Anionic metabolites of healthy mouse lung by negative-mode LC-MS

Lungs from tumour-free mice were weighed, snap-frozen and extracted in cold methanol, acetonitrile and water. The extract was analysed by reversed-phase liquid chromatography with negative-mode mass spectrometry, which favours acids, sugar phosphates and fatty acids. The samples were controls in a study of how tissue environment limits the growth of spreading breast cancer cells.

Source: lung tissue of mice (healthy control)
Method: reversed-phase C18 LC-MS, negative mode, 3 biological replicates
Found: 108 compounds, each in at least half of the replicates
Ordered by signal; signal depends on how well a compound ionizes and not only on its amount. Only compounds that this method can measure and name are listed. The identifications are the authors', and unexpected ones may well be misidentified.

| rank | metabolite | detected in |
| --- | --- | --- |
| 1 | Phosphoethanolamine | 3/3 |
| 2 | Malic acid | 3/3 |
| 3 | Palmitic acid | 3/3 |
| 4 | Hexose phosphate | 3/3 |
| 5 | Citric acid | 3/3 |
| 6 | Phosphate | 3/3 |
| 7 | Pyrophosphate | 3/3 |
| 8 | Pentose phosphate | 3/3 |
| 9 | Glucose | 3/3 |
| 10 | Stearic acid | 3/3 |
| 11 | FA 20:4 | 3/3 |
| 12 | FA 18:2 | 3/3 |
| 13 | FA 18:1 | 3/3 |
| 14 | Phosphodimethylethanolamine | 3/3 |
| 15 | Glyceraldehyde 3-phosphate or Dihydroxyacetone phosphate | 3/3 |
| 16 | Fructose 1,6-bisphosphate | 3/3 |
| 17 | ADP-ribose | 3/3 |
| 18 | Fumaric acid | 3/3 |
| 19 | UDP-glucose | 3/3 |
| 20 | Pyruvic acid | 3/3 |
| 21 | UDP-N-acetylglucosamine | 3/3 |
| 22 | Sedoheptulose 7-phosphate | 3/3 |
| 23 | 3-Hydroxyisobutyric acid | 3/3 |
| 24 | UDP | 3/3 |
| 25 | 2-Phosphoglyceric acid or 3-Phosphoglyceric acid | 3/3 |
| 26 | HETE | 3/3 |
| 27 | TXB2 | 3/3 |
| 28 | cis-Aconitic acid | 3/3 |
| 29 | Succinic acid | 3/3 |
| 30 | Docosahexaenoic acid | 3/3 |
| 31 | Myristic acid | 3/3 |
| 32 | N-Glycolylneuraminic acid | 3/3 |
| 33 | FA 16:1 | 3/3 |
| 34 | N-Acetylneuraminic acid | 3/3 |
| 35 | FA 9:0 | 3/3 |
| 36 | Pantothenic acid | 3/3 |
| 37 | Decanoic acid | 3/3 |
| 38 | Cholesterol sulfate | 3/3 |
| 39 | CMP-N-acetylneuraminic acid | 3/3 |
| 40 | Acetoacetic acid | 3/3 |
| 41 | 4-Hydroxyphenylacetic acid | 3/3 |
| 42 | ADP | 3/3 |
| 43 | Hexanoic acid | 3/3 |
| 44 | Itaconic acid | 3/3 |
| 45 | Taurocholic acid | 3/3 |
| 46 | Docosapentaenoic acid | 3/3 |
| 47 | 2-Hydroxyglutaric acid | 3/3 |
| 48 | CDP-ethanolamine | 3/3 |
| 49 | Dihomo-gamma-linolenic acid | 3/3 |
| 50 | Octanoic acid | 3/3 |
| 51 | Erythrose 4-phosphate | 3/3 |
| 52 | 6-Phosphogluconic acid | 3/3 |
| 53 | EPA | 3/3 |
| 54 | FA 18:3 | 3/3 |
| 55 | 5-Hydroxyindoleacetic acid | 3/3 |
| 56 | Sugar alcohol | 3/3 |
| 57 | UDP-glucuronic acid | 3/3 |
| 58 | Lauric acid | 3/3 |
| 59 | Ribose | 3/3 |
| 60 | 2-Oxoglutaric acid | 3/3 |
| 61 | Maltose or Sucrose | 3/3 |
| 62 | Adenylosuccinic acid | 3/3 |
| 63 | Arabitol or Xylitol or Ribitol | 3/3 |
| 64 | Dimethylglycine | 3/3 |
| 65 | Glucuronic acid | 3/3 |
| 66 | Quinolinic acid | 3/3 |
| 67 | Glucosamine 1-phosphate | 3/3 |
| 68 | FAD | 3/3 |
| 69 | Phosphoenolpyruvic acid | 3/3 |
| 70 | Leukotriene A4 | 3/3 |
| 71 | Valeric acid | 3/3 |
| 72 | Pantetheine 4'-phosphate | 3/3 |
| 73 | gamma-Glutamylcysteine | 3/3 |
| 74 | 1,3-Bisphosphoglyceric acid | 3/3 |
| 75 | Kynurenic acid | 3/3 |
| 76 | Creatinine | 3/3 |
| 77 | Dihydroxyoctadecanoic acid | 3/3 |
| 78 | Oxaloacetic acid | 3/3 |
| 79 | FA 14:1 | 3/3 |
| 80 | Prostaglandin G2 | 3/3 |
| 81 | GDP | 3/3 |
| 82 | 3-Fumarylpyruvic acid | 3/3 |
| 83 | ITP | 3/3 |
| 84 | gamma-Glutamyltaurine | 3/3 |
| 85 | 6-Phosphogluconolactone | 3/3 |
| 86 | Pyridoxamine 5'-phosphate | 3/3 |
| 87 | 2-Oxoglutaramic acid | 3/3 |
| 88 | Carbamoyl phosphate | 3/3 |
| 89 | Prostaglandin A2 or Prostaglandin B2 | 3/3 |
| 90 | Pantetheine | 3/3 |
| 91 | N-Acetylglucosamine | 3/3 |
| 92 | 3-Phosphonooxypyruvic acid | 3/3 |
| 93 | 3-Methyldioxyindole | 3/3 |
| 94 | Anthranilic acid | 3/3 |
| 95 | CDP | 3/3 |
| 96 | 2',3'-Cyclic CMP | 3/3 |
| 97 | FMN | 3/3 |
| 98 | Taurochenodeoxycholic acid or Tauroursodeoxycholic acid | 2/3 |
| 99 | N-Acetylleucine | 3/3 |
| 100 | Homovanillic acid | 3/3 |
| 101 | Sphinganine 1-phosphate | 3/3 |
| 102 | Maltotriose | 3/3 |
| 103 | IDP | 3/3 |
| 104 | FADH2 | 3/3 |
| 105 | 5'-Phosphoribosyl-N-formylglycinamide | 2/3 |
| 106 | S1P | 3/3 |
| 107 | cAMP | 3/3 |
| 108 | CTP | 2/3 |

Phosphoethanolamine, malate, palmitate, hexose phosphates and citrate are the strongest signals, reflecting membrane lipid turnover, the TCA cycle and glycolysis. The eicosanoids HETE and TXB2 are readily detected; these can be made by platelets and leukocytes in the blood-rich lung, partly during harvest.